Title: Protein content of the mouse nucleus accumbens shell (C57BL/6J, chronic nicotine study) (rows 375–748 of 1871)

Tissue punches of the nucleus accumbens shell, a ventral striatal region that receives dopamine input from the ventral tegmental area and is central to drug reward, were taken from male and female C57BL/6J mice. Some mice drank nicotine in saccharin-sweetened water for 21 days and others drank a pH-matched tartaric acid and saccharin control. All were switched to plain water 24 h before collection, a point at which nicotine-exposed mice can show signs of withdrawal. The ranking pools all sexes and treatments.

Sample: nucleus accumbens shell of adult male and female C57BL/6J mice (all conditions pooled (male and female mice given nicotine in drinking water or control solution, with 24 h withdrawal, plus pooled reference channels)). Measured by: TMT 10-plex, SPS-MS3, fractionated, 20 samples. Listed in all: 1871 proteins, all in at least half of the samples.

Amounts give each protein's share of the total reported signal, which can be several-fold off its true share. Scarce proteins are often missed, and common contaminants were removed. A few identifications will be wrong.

Rank	Symbol	Protein id	Protein name	Abundance (%)
375	Matr3	Q8K310	Matrin-3	0.06
376	Ncl	P09405	Nucleolin	0.06
377	Rhoa	Q9QUI0	Transforming protein RhoA	0.06
378	Cct7	P80313	T-complex protein 1 subunit eta	0.06
379	Akr1a1	Q9JII6	Aldo-keto reductase family 1 member A1	0.06
380	Ndufs2	Q91WD5	NADH dehydrogenase [ubiquinone] iron-sulfur protein 2, mitochondrial	0.059
381	Ppp2r2a	Q6P1F6	Serine/threonine-protein phosphatase 2A 55 kDa regulatory subunit B alpha isoform	0.059
382	Homer1	Q9Z2Y3	Homer protein homolog 1	0.059
383	Ugp2	Q91ZJ5	UTP--glucose-1-phosphate uridylyltransferase	0.059
384	Anp32a	O35381	Acidic leucine-rich nuclear phosphoprotein 32 family member A	0.059
385	Cttn	Q60598	Src substrate cortactin	0.059
386	Lsamp	Q8BLK3	Limbic system-associated membrane protein	0.059
387	Ncam2	O35136	Neural cell adhesion molecule 2	0.058
388	Gnai2	P08752	Guanine nucleotide-binding protein G(i) subunit alpha-2	0.058
389	Sncb	Q91ZZ3	Beta-synuclein	0.058
390	Ptms	Q9D0J8	Parathymosin	0.058
391	Calb1	P12658	Calbindin	0.058
392	Aldh1l1	Q8R0Y6	Cytosolic 10-formyltetrahydrofolate dehydrogenase	0.058
393	Sh3glb2	Q8R3V5	Endophilin-B2	0.058
394	Csrp1	P97315	Cysteine and glycine-rich protein 1	0.058
395	Bcas1	Q80YN3	Breast carcinoma-amplified sequence 1 homolog	0.058
396	Phb2	O35129	Prohibitin-2	0.057
397	Pfkl	P12382	ATP-dependent 6-phosphofructokinase, liver type	0.057
398	Rab3c	P62823	Ras-related protein Rab-3C	0.057
399	Uqcrq	Q9CQ69	Cytochrome b-c1 complex subunit 8	0.057
400	Letm1	Q9Z2I0	Mitochondrial proton/calcium exchanger protein	0.057
401	Slc25a11	Q9CR62	Mitochondrial 2-oxoglutarate/malate carrier protein	0.056
402	Epb41l2	O70318	Band 4.1-like protein 2	0.056
403	Etfb	Q9DCW4	Electron transfer flavoprotein subunit beta	0.056
404	Myl6	Q60605	Myosin light polypeptide 6	0.056
405	Hint1	P70349	Adenosine 5'-monophosphoramidase HINT1	0.056
406	Ppp2cb	P62715	Serine/threonine-protein phosphatase 2A catalytic subunit beta isoform	0.056
407	Srcin1	Q9QWI6	SRC kinase signaling inhibitor 1	0.055
408	Psma7/Psma8	Q9Z2U0	Proteasome subunit alpha type-7	0.055
409	Kpnb1	P70168	Importin subunit beta-1	0.055
410	Ppp1r7	Q3UM45	Protein phosphatase 1 regulatory subunit 7	0.055
411	Camk4	P08414	Calcium/calmodulin-dependent protein kinase type IV	0.055
412	Ahcy	P50247	Adenosylhomocysteinase	0.054
413	Psd3	Q2PFD7	PH and SEC7 domain-containing protein 3	0.054
414	Cap2	Q9CYT6	Adenylyl cyclase-associated protein 2	0.054
415	Ppa1	Q9D819	Inorganic pyrophosphatase	0.054
416	Fus	P56959	RNA-binding protein FUS	0.054
417	Ctbp1	O88712	C-terminal-binding protein 1	0.054
418	Ndufa9	Q9DC69	NADH dehydrogenase [ubiquinone] 1 alpha subcomplex subunit 9, mitochondrial	0.054
419	Aldh2	P47738	Aldehyde dehydrogenase, mitochondrial	0.054
420	Cops4	O88544	COP9 signalosome complex subunit 4	0.054
421	Scamp1	Q8K021	Secretory carrier-associated membrane protein 1	0.054
422	Atp5me	Q06185	ATP synthase F(0) complex subunit e, mitochondrial	0.053
423	Ak1	Q9R0Y5	Adenylate kinase isoenzyme 1	0.053
424	Rufy3	Q9D394	Protein RUFY3	0.053
425	P4hb	P09103	Protein disulfide-isomerase	0.053
426	Syngr3	Q8R191	Synaptogyrin-3	0.053
427	St13	Q99L47	Hsc70-interacting protein	0.052
428	Phyhip	Q8K0S0	Phytanoyl-CoA hydroxylase-interacting protein	0.052
429	Lasp1	Q61792	LIM and SH3 domain protein 1	0.052
430	Ddx5	Q61656	Probable ATP-dependent RNA helicase DDX5	0.052
431	Rab2a/Rab2b	P53994	Ras-related protein Rab-2A	0.052
432	Pfn2	Q9JJV2	Profilin-2	0.051
433	Sdhb	Q9CQA3	Succinate dehydrogenase [ubiquinone] iron-sulfur subunit, mitochondrial	0.051
434	Tmsb4x	P20065	Thymosin beta-4	0.051
435	Gng2	P63213	Guanine nucleotide-binding protein G(I)/G(S)/G(O) subunit gamma-2	0.051
436	Nipsnap2	O55126	Protein NipSnap homolog 2	0.051
437	Eef1a1	P10126	Elongation factor 1-alpha 1	0.051
438	Prdx3	P20108	Thioredoxin-dependent peroxide reductase, mitochondrial	0.051
439	Vps35	Q9EQH3	Vacuolar protein sorting-associated protein 35	0.05
440	Nsfl1c	Q9CZ44	NSFL1 cofactor p47	0.05
441	Alcam	Q61490	CD166 antigen	0.05
442	H2ax/Hist1h2ap/Hist1h2ao/…	P27661	Histone H2AX	0.05
443	Dnajc5	P60904	DnaJ homolog subfamily C member 5	0.05
444	Coro1c	Q9WUM4	Coronin-1C	0.05
445	Ndufa7	Q9Z1P6	NADH dehydrogenase [ubiquinone] 1 alpha subcomplex subunit 7	0.05
446	Sv2b	Q8BG39	Synaptic vesicle glycoprotein 2B	0.05
447	Gnaz	O70443	Guanine nucleotide-binding protein G(z) subunit alpha	0.049
448	Suclg1	Q9WUM5	Succinate--CoA ligase [ADP/GDP-forming] subunit alpha, mitochondrial	0.049
449	Gng7	Q61016	Guanine nucleotide-binding protein G(I)/G(S)/G(O) subunit gamma-7	0.049
450	Ndufs8	Q8K3J1	NADH dehydrogenase [ubiquinone] iron-sulfur protein 8, mitochondrial	0.049
451	Cox7c	P17665	Cytochrome c oxidase subunit 7C, mitochondrial	0.049
452	Dnajc6	Q80TZ3	Auxilin	0.049
453	Sfpq	Q8VIJ6	Splicing factor, proline- and glutamine-rich	0.049
454	Rph3a	P47708	Rabphilin-3A	0.049
455	Hnrnpl	Q8R081	Heterogeneous nuclear ribonucleoprotein L	0.049
456	Impa1	O55023	Inositol monophosphatase 1	0.049
457	Nefh	P19246	Neurofilament heavy polypeptide	0.049
458	Dctn2	Q99KJ8	Dynactin subunit 2	0.048
459	Adcy5	P84309	Adenylate cyclase type 5	0.048
460	Napa	Q9DB05	Alpha-soluble NSF attachment protein	0.047
461	Tln2	Q71LX4	Talin-2	0.047
462	Ap3b2	Q9JME5	AP-3 complex subunit beta-2	0.047
463	Pabpc1	P29341	Polyadenylate-binding protein 1	0.047
464	Rplp0	P14869	Large ribosomal subunit protein uL10	0.047
465	Prrt2	E9PUL5	Proline-rich transmembrane protein 2	0.047
466	Mapre3	Q6PER3	Microtubule-associated protein RP/EB family member 3	0.047
467	Efhd2	Q9D8Y0	EF-hand domain-containing protein D2	0.046
468	Cmpk1	Q9DBP5	UMP-CMP kinase	0.046
469	Psma5	Q9Z2U1	Proteasome subunit alpha type-5	0.046
470	Atp6v1g2	Q9WTT4	V-type proton ATPase subunit G 2	0.046
471	Psat1	Q99K85	Phosphoserine aminotransferase	0.046
472	Rap1gap	A2ALS5	Rap1 GTPase-activating protein 1	0.046
473	Itpka	Q8R071	Inositol-trisphosphate 3-kinase A	0.046
474	Psip1	Q99JF8	PC4 and SFRS1-interacting protein	0.046
475	Pitpna	P53810	Phosphatidylinositol transfer protein alpha isoform	0.046
476	Septin8	Q8CHH9	Septin-8	0.045
477	Anxa5	P48036	Annexin A5	0.045
478	Pdhx	Q8BKZ9	Pyruvate dehydrogenase protein X component, mitochondrial	0.045
479	Ndufb10	Q9DCS9	NADH dehydrogenase [ubiquinone] 1 beta subcomplex subunit 10	0.045
480	Itpr1	P11881	Inositol 1,4,5-trisphosphate-gated calcium channel ITPR1	0.045
481	Rps2	P25444	Small ribosomal subunit protein uS5	0.044
482	Slc2a3	P32037	Solute carrier family 2, facilitated glucose transporter member 3	0.044
483	Cbr1	P48758	Carbonyl reductase [NADPH] 1	0.044
484	Ndufb5	Q9CQH3	NADH dehydrogenase [ubiquinone] 1 beta subcomplex subunit 5, mitochondrial	0.044
485	Atp5f1d	Q9D3D9	ATP synthase F(1) complex subunit delta, mitochondrial	0.044
486	Chchd3	Q9CRB9	MICOS complex subunit Mic19	0.043
487	Ndufb4	Q9CQC7	NADH dehydrogenase [ubiquinone] 1 beta subcomplex subunit 4	0.043
488	Crip2	Q9DCT8	Cysteine-rich protein 2	0.043
489	Ap3d1	O54774	AP-3 complex subunit delta-1	0.043
490	Eif5a/Eif5a2	P63242	Eukaryotic translation initiation factor 5A-1	0.043
491	Esd	Q9R0P3	S-formylglutathione hydrolase	0.043
492	Hnrnph1	O35737	Heterogeneous nuclear ribonucleoprotein H	0.043
493	Mpp2	Q9WV34	MAGUK p55 subfamily member 2	0.043
494	Gad1	P48318	Glutamate decarboxylase 1	0.042
495	Vat1l	Q80TB8	Synaptic vesicle membrane protein VAT-1 homolog-like	0.042
496	Kif5c	P28738	Kinesin heavy chain isoform 5C	0.042
497	Cotl1	Q9CQI6	Coactosin-like protein	0.042
498	Tpt1	P63028	Translationally-controlled tumor protein	0.042
499	Th	P24529	Tyrosine 3-monooxygenase	0.042
500	Ap1b1	O35643	AP-1 complex subunit beta-1	0.042
501	Dgkb	Q6NS52	Diacylglycerol kinase beta	0.042
502	Diras2	Q5PR73	GTP-binding protein Di-Ras2	0.042
503	Tceal5	Q8CCT4	Transcription elongation factor A protein-like 5	0.042
504	Phactr1	Q2M3X8	Phosphatase and actin regulator 1	0.042
505	Nherf1	P70441	Na(+)/H(+) exchange regulatory cofactor NHE-RF1	0.042
506	Nudc	O35685	Nuclear migration protein nudC	0.041
507	Lta4h	P24527	Leukotriene A-4 hydrolase	0.041
508	Txn	P10639	Thioredoxin	0.041
509	Abi1	Q8CBW3	Abl interactor 1	0.041
510	Pcp4l1	Q6W8Q3	Purkinje cell protein 4-like protein 1	0.041
511	Rock2	P70336	Rho-associated protein kinase 2	0.04
512	Hadha	Q8BMS1	Trifunctional enzyme subunit alpha, mitochondrial	0.04
513	Ndufb9	Q9CQJ8	NADH dehydrogenase [ubiquinone] 1 beta subcomplex subunit 9	0.04
514	Npm1	Q61937	Nucleophosmin	0.04
515	Pea15	Q62048	Astrocytic phosphoprotein PEA-15	0.04
516	Skp1	Q9WTX5	S-phase kinase-associated protein 1	0.04
517	Hprt1	P00493	Hypoxanthine-guanine phosphoribosyltransferase	0.04
518	Pcsk1n	Q9QXV0	ProSAAS	0.04
519	Rplp2	P99027	Large ribosomal subunit protein P2	0.04
520	Srr	Q9QZX7	Serine racemase	0.04
521	Tf	Q921I1	Serotransferrin	0.04
522	Actr1b	Q8R5C5	Beta-centractin	0.039
523	Actn4	P57780	Alpha-actinin-4	0.039
524	Gnaq	P21279	Guanine nucleotide-binding protein G(q) subunit alpha	0.039
525	Gnal	Q8CGK7	Guanine nucleotide-binding protein G(olf) subunit alpha	0.039
526	Anks1b	Q8BIZ1	Ankyrin repeat and sterile alpha motif domain-containing protein 1B	0.039
527	Rad23b	P54728	UV excision repair protein RAD23 homolog B	0.039
528	Timm9	Q9WV98	Mitochondrial import inner membrane translocase subunit Tim9	0.039
529	Vps29	Q9QZ88	Vacuolar protein sorting-associated protein 29	0.039
530	Ly6h	Q9WUC3	Lymphocyte antigen 6H	0.039
531	Ctsd	P18242	Cathepsin D	0.039
532	Atl1	Q8BH66	Atlastin-1	0.039
533	Actr1a	P61164	Alpha-centractin	0.039
534	Atp6v1d	P57746	V-type proton ATPase subunit D	0.039
535	Adh5	P28474	Alcohol dehydrogenase class-3	0.039
536	Shank3	Q4ACU6	SH3 and multiple ankyrin repeat domains protein 3	0.038
537	Nrcam	Q810U4	Neuronal cell adhesion molecule	0.038
538	Gad2	P48320	Glutamate decarboxylase 2	0.038
539	Acsbg1	Q99PU5	Long-chain-fatty-acid--CoA ligase ACSBG1	0.038
540	Lgi1	Q9JIA1	Leucine-rich glioma-inactivated protein 1	0.038
541	Hapln1	Q9QUP5	Hyaluronan and proteoglycan link protein 1	0.038
542	Myh9	Q8VDD5	Myosin-9	0.038
543	Rap2b	P61226	Ras-related protein Rap-2b	0.037
544	Pip5k1c	O70161	Phosphatidylinositol 4-phosphate 5-kinase type-1 gamma	0.037
545	Glod4	Q9CPV4	Glyoxalase domain-containing protein 4	0.037
546	Cacna2d1	O08532	Voltage-dependent calcium channel subunit alpha-2/delta-1	0.037
547	Eloc	P83940	Elongin-C	0.037
548	Syngr1	O55100	Synaptogyrin-1	0.037
549	Cldn11	Q60771	Claudin-11	0.037
550	Ctnna2	Q61301	Catenin alpha-2	0.037
551	Dstn	Q9R0P5	Destrin	0.037
552	Gmfb	Q9CQI3	Glia maturation factor beta	0.037
553	Igsf8	Q8R366	Immunoglobulin superfamily member 8	0.037
554	Pdxp	P60487	Chronophin	0.037
555	Rala	P63321	Ras-related protein Ral-A	0.037
556	Fabp5	Q05816	Fatty acid-binding protein 5	0.036
557	Gphn	Q8BUV3	Gephyrin	0.036
558	Dbnl	Q62418	Drebrin-like protein	0.036
559	Hp1bp3	Q3TEA8	Heterochromatin protein 1-binding protein 3	0.036
560	Vat1	Q62465	Synaptic vesicle membrane protein VAT-1 homolog	0.036
561	Psma1	Q9R1P4	Proteasome subunit alpha type-1	0.036
562	Rbmxl1/Rbmx	Q91VM5	RNA binding motif protein, X-linked-like-1	0.036
563	Gstm5	P48774	Glutathione S-transferase Mu 5	0.036
564	Arpc4	P59999	Actin-related protein 2/3 complex subunit 4	0.036
565	Pafah1b1	P63005	Platelet-activating factor acetylhydrolase IB subunit beta	0.036
566	Rab11a/Rab11b	P62492	Ras-related protein Rab-11A	0.036
567	Tspan2	Q922J6	Tetraspanin-2	0.036
568	Echs1	Q8BH95	Enoyl-CoA hydratase, mitochondrial	0.036
569	Wfs1	P56695	Wolframin	0.036
570	Acsl6	Q91WC3	Long-chain-fatty-acid--CoA ligase 6	0.035
571	Psmc2	P46471	26S proteasome regulatory subunit 7	0.035
572	Acot7	Q91V12	Cytosolic acyl coenzyme A thioester hydrolase	0.035
573	Septin6	Q9R1T4	Septin-6	0.035
574	Dnm3	Q8BZ98	Dynamin-3	0.035
575	Dync1li1	Q8R1Q8	Cytoplasmic dynein 1 light intermediate chain 1	0.035
576	Eif4h	Q9WUK2	Eukaryotic translation initiation factor 4H	0.035
577	L1cam	P11627	Neural cell adhesion molecule L1	0.035
578	H3c2	P84228	Histone H3.2	0.035
579	Omg	Q63912	Oligodendrocyte-myelin glycoprotein	0.035
580	Sars1	P26638	Serine--tRNA ligase, cytoplasmic	0.035
581	Sugt1	Q9CX34	Protein SGT1 homolog	0.035
582	Ensa	P60840	Alpha-endosulfine	0.034
583	Mtpn	P62774	Myotrophin	0.034
584	Ndufs7	Q9DC70	NADH dehydrogenase [ubiquinone] iron-sulfur protein 7, mitochondrial	0.034
585	Lancl2	Q9JJK2	LanC-like protein 2	0.034
586	Hnrnpc	Q9Z204	Heterogeneous nuclear ribonucleoproteins C1/C2	0.034
587	Wars1	P32921	Tryptophan--tRNA ligase, cytoplasmic	0.034
588	Psma6	Q9QUM9	Proteasome subunit alpha type-6	0.034
589	Prkce	P16054	Protein kinase C epsilon type	0.034
590	Cplx1	P63040	Complexin-1	0.034
591	Rpl23a	P62751	Large ribosomal subunit protein uL23	0.033
592	Slc8a2	Q8K596	Sodium/calcium exchanger 2	0.033
593	Wasf1	Q8R5H6	Actin-binding protein WASF1	0.033
594	Slc6a3	Q61327	Sodium-dependent dopamine transporter	0.033
595	Uqcrh	P99028	Cytochrome b-c1 complex subunit 6, mitochondrial	0.033
596	Hnrnpa1	P49312	Heterogeneous nuclear ribonucleoprotein A1	0.033
597	Erc2	Q6PH08	ERC protein 2	0.033
598	Ndufa12	Q7TMF3	NADH dehydrogenase [ubiquinone] 1 alpha subcomplex subunit 12	0.033
599	Ppfia3	P60469	Liprin-alpha-3	0.032
600	Cops2	P61202	COP9 signalosome complex subunit 2	0.032
601	Gria2	P23819	Glutamate receptor 2	0.032
602	Ngef	Q8CHT1	Ephexin-1	0.032
603	Arpc1a	Q9R0Q6	Actin-related protein 2/3 complex subunit 1A	0.032
604	Gnb5	P62881	Guanine nucleotide-binding protein subunit beta-5	0.032
605	Hpcal4	Q8BGZ1	Hippocalcin-like protein 4	0.032
606	Cyld	Q80TQ2	Ubiquitin carboxyl-terminal hydrolase CYLD	0.032
607	Atp1b2	P14231	Sodium/potassium-transporting ATPase subunit beta-2	0.032
608	Ppp1r9b	Q6R891	Neurabin-2	0.032
609	Sptb	P15508	Spectrin beta chain, erythrocytic	0.032
610	Mag	P20917	Myelin-associated glycoprotein	0.032
611	Fbxl16	A2RT62	F-box/LRR-repeat protein 16	0.031
612	Smap1	Q91VZ6	Stromal membrane-associated protein 1	0.031
613	Nme2	Q01768	Nucleoside diphosphate kinase B	0.031
614	Ndufa2	Q9CQ75	NADH dehydrogenase [ubiquinone] 1 alpha subcomplex subunit 2	0.031
615	Idh1	O88844	Isocitrate dehydrogenase [NADP] cytoplasmic	0.031
616	Syncrip	Q7TMK9	Heterogeneous nuclear ribonucleoprotein Q	0.031
617	Mtch2	Q791V5	Mitochondrial carrier homolog 2	0.031
618	Ctnnb1	Q02248	Catenin beta-1	0.031
619	Atp8a1	P70704	Phospholipid-transporting ATPase IA	0.031
620	Ndufa6	Q9CQZ5	NADH dehydrogenase [ubiquinone] 1 alpha subcomplex subunit 6	0.031
621	Rps20	P60867	Small ribosomal subunit protein uS10	0.031
622	Rps8	P62242	Small ribosomal subunit protein eS8	0.031
623	Nap1l4	Q78ZA7	Nucleosome assembly protein 1-like 4	0.031
624	Pip4k2a	O70172	Phosphatidylinositol 5-phosphate 4-kinase type-2 alpha	0.031
625	Rpl5	P47962	Large ribosomal subunit protein uL18	0.03
626	Apoe	P08226	Apolipoprotein E	0.03
627	Macf1	Q9QXZ0	Microtubule-actin cross-linking factor 1, isoforms 1/2/3/4	0.03
628	Set	Q9EQU5	Protein SET	0.03
629	Pacs1	Q8K212	Phosphofurin acidic cluster sorting protein 1	0.03
630	Necap1	Q9CR95	Adaptin ear-binding coat-associated protein 1	0.03
631	Hnrnpa0	Q9CX86	Heterogeneous nuclear ribonucleoprotein A0	0.03
632	Nudt3	Q9JI46	Diphosphoinositol polyphosphate phosphohydrolase 1	0.03
633	Penk	P22005	Proenkephalin-A	0.03
634	Dars1	Q922B2	Aspartate--tRNA ligase, cytoplasmic	0.029
635	Grb2	Q60631	Growth factor receptor-bound protein 2	0.029
636	Psmc1	P62192	26S proteasome regulatory subunit 4	0.029
637	Apoo	Q9DCZ4	MICOS complex subunit Mic26	0.029
638	Eef1g	Q9D8N0	Elongation factor 1-gamma	0.029
639	Rab1b	Q9D1G1	Ras-related protein Rab-1B	0.029
640	Arfgap1	Q9EPJ9	ADP-ribosylation factor GTPase-activating protein 1	0.028
641	Vcl	Q64727	Vinculin	0.028
642	Fis1	Q9CQ92	Mitochondrial fission 1 protein	0.028
643	Arpp19	P56212	cAMP-regulated phosphoprotein 19	0.028
644	Rps19	Q9CZX8	Small ribosomal subunit protein eS19	0.028
645	Ndufa5	Q9CPP6	NADH dehydrogenase [ubiquinone] 1 alpha subcomplex subunit 5	0.028
646	Ptges3	Q9R0Q7	Prostaglandin E synthase 3	0.028
647	Bsg	P18572	Basigin	0.028
648	Cryab	P23927	Alpha-crystallin B chain	0.028
649	Scg2	Q03517	Secretogranin-2	0.027
650	Cbx3	P23198	Chromobox protein homolog 3	0.027
651	Ncan	P55066	Neurocan core protein	0.027
652	Cndp2	Q9D1A2	Cytosolic non-specific dipeptidase	0.027
653	Agap2	Q3UHD9	Arf-GAP with GTPase, ANK repeat and PH domain-containing protein 2	0.027
654	Gdap1	O88741	Ganglioside-induced differentiation-associated protein 1	0.027
655	Gdap1l1	Q8VE33	Ganglioside-induced differentiation-associated protein 1-like 1	0.027
656	Atic	Q9CWJ9	Bifunctional purine biosynthesis protein ATIC	0.027
657	Auh	Q9JLZ3	Methylglutaconyl-CoA hydratase, mitochondrial	0.027
658	Aldh7a1	Q9DBF1	Alpha-aminoadipic semialdehyde dehydrogenase	0.027
659	Ogt	Q8CGY8	UDP-N-acetylglucosamine--peptide N-acetylglucosaminyltransferase 110 kDa subunit	0.027
660	Csnk2b	P67871	Casein kinase II subunit beta	0.027
661	Elob	P62869	Elongin-B	0.027
662	Pcbp2	Q61990	Poly(rC)-binding protein 2	0.027
663	Rab5c	P35278	Ras-related protein Rab-5C	0.027
664	Rpsa	P14206	Small ribosomal subunit protein uS2	0.027
665	Ube2v2	Q9D2M8	Ubiquitin-conjugating enzyme E2 variant 2	0.027
666	Pgrmc1	O55022	Membrane-associated progesterone receptor component 1	0.027
667	Ptma	P26350	Prothymosin alpha	0.027
668	Rpl11	Q9CXW4	Large ribosomal subunit protein uL5	0.027
669	Pdia6	Q922R8	Protein disulfide-isomerase A6	0.027
670	Lap3	Q9CPY7	Cytosol aminopeptidase	0.027
671	Aars1	Q8BGQ7	Alanine--tRNA ligase, cytoplasmic	0.027
672	Ddx39b	Q9Z1N5	Spliceosome RNA helicase Ddx39b	0.027
673	Eef1d	P57776	Elongation factor 1-delta	0.027
674	Atp5mk	Q78IK2	ATP synthase F(0) complex subunit k, mitochondrial	0.026
675	Ablim2	Q8BL65	Actin-binding LIM protein 2	0.026
676	Rpl4	Q9D8E6	Large ribosomal subunit protein uL4	0.026
677	Prkar2a	P12367	cAMP-dependent protein kinase type II-alpha regulatory subunit	0.026
678	Ppp3cb	P48453	Serine/threonine-protein phosphatase 2B catalytic subunit beta isoform	0.026
679	Necab2	Q91ZP9	N-terminal EF-hand calcium-binding protein 2	0.026
680	Phyhipl	Q8BGT8	Phytanoyl-CoA hydroxylase-interacting protein-like	0.026
681	Ndufs5	Q99LY9	NADH dehydrogenase [ubiquinone] iron-sulfur protein 5	0.026
682	Ehd3	Q9QXY6	EH domain-containing protein 3	0.026
683	Rpl10a	P53026	Large ribosomal subunit protein uL1	0.026
684	Rab10	P61027	Ras-related protein Rab-10	0.026
685	Grhpr	Q91Z53	Glyoxylate reductase/hydroxypyruvate reductase	0.025
686	Tom1l2	Q5SRX1	TOM1-like protein 2	0.025
687	Bpnt1	Q9Z0S1	3'(2'),5'-bisphosphate nucleotidase 1	0.025
688	Arpc5l	Q9D898	Actin-related protein 2/3 complex subunit 5-like protein	0.025
689	Nrgn	P60761	Neurogranin	0.025
690	Cox6c	Q9CPQ1	Cytochrome c oxidase subunit 6C	0.025
691	Iqsec1	Q8R0S2	IQ motif and SEC7 domain-containing protein 1	0.025
692	App	P12023	Amyloid-beta precursor protein	0.025
693	Lrpprc	Q6PB66	Leucine-rich PPR motif-containing protein, mitochondrial	0.025
694	Ube2m	P61082	NEDD8-conjugating enzyme Ubc12	0.025
695	Gpr158	Q8C419	Metabotropic glycine receptor	0.025
696	Cox7a2	P48771	Cytochrome c oxidase subunit 7A2, mitochondrial	0.025
697	Vapb	Q9QY76	Vesicle-associated membrane protein-associated protein B	0.025
698	Ass1	P16460	Argininosuccinate synthase	0.025
699	Rpl12	P35979	Large ribosomal subunit protein uL11	0.025
700	Erh	P84089	Enhancer of rudimentary homolog	0.025
701	Myl12b/Myl9	Q3THE2	Myosin regulatory light chain 12B	0.025
702	Glrx3	Q9CQM9	Glutaredoxin-3	0.025
703	Arl8a	Q8VEH3	ADP-ribosylation factor-like protein 8A	0.025
704	Cadm1	Q8R5M8	Cell adhesion molecule 1	0.025
705	Kif2a	P28740	Kinesin-like protein KIF2A	0.025
706	Ola1	Q9CZ30	Obg-like ATPase 1	0.025
707	Cds2	Q99L43	Phosphatidate cytidylyltransferase 2	0.025
708	Mecp2	Q9Z2D6	Methyl-CpG-binding protein 2	0.024
709	Tmsb10	Q6ZWY8	Thymosin beta-10	0.024
710	Slc6a11	P31650	Sodium- and chloride-dependent GABA transporter 3	0.024
711	Fhl1	P97447	Four and a half LIM domains protein 1	0.024
712	Mapre1	Q61166	Microtubule-associated protein RP/EB family member 1	0.024
713	Inpp1	P49442	Inositol polyphosphate 1-phosphatase	0.024
714	Rpl6	P47911	Large ribosomal subunit protein eL6	0.024
715	Acot13	Q9CQR4	Acyl-coenzyme A thioesterase 13	0.024
716	Strn	O55106	Striatin	0.024
717	Dlg3	P70175	Disks large homolog 3	0.024
718	Dnm2	P39054	Dynamin-2	0.024
719	Ctsb	P10605	Cathepsin B	0.024
720	Icam5	Q60625	Intercellular adhesion molecule 5	0.024
721	Atp2b4	Q6Q477	Plasma membrane calcium-transporting ATPase 4	0.024
722	Atp6v1f	Q9D1K2	V-type proton ATPase subunit F	0.024
723	Sec22b	O08547	Vesicle-trafficking protein SEC22b	0.024
724	Anxa7	Q07076	Annexin A7	0.024
725	Cyb5b	Q9CQX2	Cytochrome b5 type B	0.024
726	Fech	P22315	Ferrochelatase, mitochondrial	0.024
727	Cpne5	Q8JZW4	Copine-5	0.024
728	Cask	O70589	Peripheral plasma membrane protein CASK	0.024
729	Slc1a3	P56564	Excitatory amino acid transporter 1	0.024
730	Ezr	P26040	Ezrin	0.024
731	Lgalsl	Q8VED9	Galectin-related protein	0.024
732	Cacna2d3	Q9Z1L5	Voltage-dependent calcium channel subunit alpha-2/delta-3	0.023
733	Gpd1l	Q3ULJ0	Glycerol-3-phosphate dehydrogenase 1-like protein	0.023
734	Pcca	Q91ZA3	Propionyl-CoA carboxylase alpha chain, mitochondrial	0.023
735	Etfdh	Q921G7	Electron transfer flavoprotein-ubiquinone oxidoreductase, mitochondrial	0.023
736	Ncald	Q91X97	Neurocalcin-delta	0.023
737	Arhgef2	Q60875	Rho guanine nucleotide exchange factor 2	0.023
738	Sgta	Q8BJU0	Small glutamine-rich tetratricopeptide repeat-containing protein alpha	0.023
739	Scamp5	Q9JKD3	Secretory carrier-associated membrane protein 5	0.023
740	Cfl2	P45591	Cofilin-2	0.023
741	Cyb5r3	Q9DCN2	NADH-cytochrome b5 reductase 3	0.023
742	Pgm2l1	Q8CAA7	Glucose 1,6-bisphosphate synthase	0.023
743	Slc6a17	Q8BJI1	Sodium-dependent neutral amino acid transporter SLC6A17	0.023
744	Atp5mg	Q9CPQ8	ATP synthase F(0) complex subunit g, mitochondrial	0.023
745	Ak3	Q9WTP7	GTP:AMP phosphotransferase AK3, mitochondrial	0.023
746	Mat2a	Q3THS6	S-adenosylmethionine synthase isoform type-2	0.023
747	Ndufb11	O09111	NADH dehydrogenase [ubiquinone] 1 beta subcomplex subunit 11, mitochondrial	0.023
748	Arf5	P84084	ADP-ribosylation factor 5	0.023